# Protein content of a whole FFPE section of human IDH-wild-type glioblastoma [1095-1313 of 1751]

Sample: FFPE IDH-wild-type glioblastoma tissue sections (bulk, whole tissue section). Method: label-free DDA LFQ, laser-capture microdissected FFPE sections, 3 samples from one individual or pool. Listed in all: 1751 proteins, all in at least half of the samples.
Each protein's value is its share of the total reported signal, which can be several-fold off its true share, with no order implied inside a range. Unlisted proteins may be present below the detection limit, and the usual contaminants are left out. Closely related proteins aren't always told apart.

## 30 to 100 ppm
- ACAA1 [P09110]
- ACSS3 [Q9H6R3]
- ADPRS [Q9NX46]
- API5 [Q9BZZ5]
- ATP5MG [O75964]
- ATP6V1E1 [P36543]
- BAX [Q07812]
- CAPN5 [O15484]
- CAPRIN1 [Q14444]
- CASK [O14936]
- CCAR2 [Q8N163]
- CCDC124 [Q96CT7]
- CHCHD2/CHCHD2P9 [Q9Y6H1]
- COL14A1 [Q05707]
- CTBP1 [Q13363]
- DNAJB11 [Q9UBS4]
- EIF3B [P55884]
- ELN [P15502]
- ELOB [Q15370]
- EMILIN1 [Q9Y6C2]
- ESYT1 [Q9BSJ8]
- FMNL2/FMNL3 [Q96PY5]
- GBE1 [Q04446]
- GNPDA1 [P46926]
- GSDME [O60443]
- H1-10 [Q92522]
- HDHD2 [Q9H0R4]
- HDLBP [Q00341]
- HNMT [P50135]
- HSP90AB2P [Q58FF8]
- HSPB6 [O14558]
- ICAM1 [P05362]
- KNG1 [P01042]
- LANCL1 [O43813]
- LMAN2L [Q9H0V9]
- LSM3 [P62310]
- LTA4H [P09960]
- MAGOHB/MAGOH [Q96A72]
- MBOAT7 [Q96N66]
- MCM3 [P25205]
- MTCH2 [Q9Y6C9]
- MYDGF [Q969H8]
- NDUFA12 [Q9UI09]
- NDUFA13 [Q9P0J0]
- NDUFA9 [Q16795]
- NOVA2 [Q9UNW9]
- OXSR1 [O95747]
- PDE12 [Q6L8Q7]
- PFAS [O15067]
- PLOD3 [O60568]
- PPP3R1 [P63098]
- PSMB2 [P49721]
- RAB5B [P61020]
- SEC31A [O94979]
- SF3B1 [O75533]
- SF3B3 [Q15393]
- SF3B4 [Q15427]
- SGTA [O43765]
- SHOC1 [Q5VXU9]
- SIRT2 [Q8IXJ6]
- SNU13 [P55769]
- SORD [Q00796]
- SPARC [P09486]
- TMED4 [Q7Z7H5]
- TMEM109 [Q9BVC6]
- TMEM43 [Q9BTV4]
- TRMT112 [Q9UI30]
- TXNDC5 [Q8NBS9]
- VAPA [Q9P0L0]
- WASF2 [Q9Y6W5]

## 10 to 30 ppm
- ACADS [P16219]
- ACAT2 [Q9BWD1]
- ACOX1 [Q15067]
- AEBP1 [Q8IUX7]
- AFG3L2 [Q9Y4W6]
- AHSA1 [O95433]
- AIFM1 [O95831]
- AIMP1 [Q12904]
- AK4 [P27144]
- ALAD [P13716]
- ALCAM [Q13740]
- ALDH1B1 [P30837]
- APOL2 [Q9BQE5]
- ARF5 [P84085]
- ARL1 [P40616]
- ASPH [Q12797]
- ATP1B2 [P14415]
- ATP5PF [P18859]
- BANF1 [O75531]
- BOLA2 [Q9H3K6]
- BROX [Q5VW32]
- BUB3 [O43684]
- C1QB [P02746]
- CD14 [P08571]
- CHMP4B [Q9H444]
- CLNS1A [P54105]
- CNPY2 [Q9Y2B0]
- CNPY4 [Q8N129]
- COPB1 [P53618]
- COPE [O14579]
- COPS7A [Q9UBW8]
- COX5B [P10606]
- CP [P00450]
- CPSF7 [Q8N684]
- CSRP2 [Q16527]
- DNAJB1 [P25685]
- DNPH1 [O43598]
- DPP6 [P42658]
- DPP7 [Q9UHL4]
- DTNA/DTNB [Q9Y4J8]
- ECHS1 [P30084]
- ECI1 [P42126]
- ECI2 [O75521]
- EDF1 [O60869]
- EHD2 [Q9NZN4]
- EIF3A [Q14152]
- EIF4B [P23588]
- EIF4G1 [Q04637]
- ELAVL4 [P26378]
- EMD [P50402]
- ERGIC1 [Q969X5]
- FCGBP [Q9Y6R7]
- FDPS [P14324]
- FGF1 [P05230]
- GAB1 [Q13480]
- GATD3 [P0DPI2]
- GBA1 [P04062]
- GMPS [P49915]
- GNG10 [P50151]
- GNS [P15586]
- GTF2I [P78347]
- HEBP1 [Q9NRV9]
- HIBCH [Q6NVY1]
- HIGD1A [Q9Y241]
- HINT2 [Q9BX68]
- HNRNPH2 [P55795]
- HRG [P04196]
- IARS2 [Q9NSE4]
- IFI16 [Q16666]
- ITIH4 [Q14624]
- JPT1 [Q9UK76]
- KHDRBS3 [O75525]
- KIF3C [O14782]
- KLC1 [Q07866]
- LHPP [Q9H008]
- LLGL1 [Q15334]
- LUC7L3 [O95232]
- MAP1A [P78559]
- MAP1S [Q66K74]
- MARS1 [P56192]
- MAVS [Q7Z434]
- MCAM [P43121]
- MCM2 [P49736]
- MCM6 [Q14566]
- MTDH [Q86UE4]
- MYEF2 [Q9P2K5]
- NCKAP1 [Q9Y2A7]
- NEFH [P12036]
- NIT2 [Q9NQR4]
- NOP58 [Q9Y2X3]
- NUP62 [P37198]
- NUP93 [Q8N1F7]
- OCIAD1 [Q9NX40]
- P4HA1 [P13674]
- PACSIN1 [Q9BY11]
- PDCD5 [O14737]
- PDHA1 [P08559]
- PDXP [Q96GD0]
- PIP4K2C [Q8TBX8]
- PITHD1 [Q9GZP4]
- PLCD3 [Q8N3E9]
- PLG [P00747]
- PLOD1 [Q02809]
- PML [P29590]
- PREPL [Q4J6C6]
- PRMT5 [O14744]
- PRPS2/PRPS1 [P11908]
- PRPSAP2 [O60256]
- PRXL2A [Q9BRX8]
- PSMB9 [P28065]
- PSMC6 [P62333]
- PSMD14 [O00487]
- PSMF1 [Q92530]
- PTPRA [P18433]
- RAB21 [Q9UL25]
- RAB5A [P20339]
- RAP2A/RAP2C [P10114]
- RPA1 [P27694]
- RPL17 [P18621]
- RSL1D1 [O76021]
- SART3 [Q15020]
- SERPINB1 [P30740]
- SF3B2 [Q13435]
- SH3GLB1 [Q9Y371]
- SIRPA/SIRPB1 [P78324]
- SNAP91 [O60641]
- SNRPG/SNRPGP15 [P62308]
- SNX2 [O60749]
- SNX27 [Q96L92]
- SORBS1 [Q9BX66]
- SRRM2 [Q9UQ35]
- SRSF11 [Q05519]
- STRAP [Q9Y3F4]
- STT3B [Q8TCJ2]
- STX12 [Q86Y82]
- SUPT16H [Q9Y5B9]
- TAX1BP3 [O14907]
- TECR [Q9NZ01]
- TIMM8A [O60220]
- TJP2 [Q9UDY2]
- TOLLIP [Q9H0E2]
- TOMM70 [O94826]
- TOR1AIP1 [Q5JTV8]
- TPPP3 [Q9BW30]
- TRA2B [P62995]
- TST [Q16762]
- TYMP [P19971]
- UAP1L1 [Q3KQV9]
- VWF [P04275]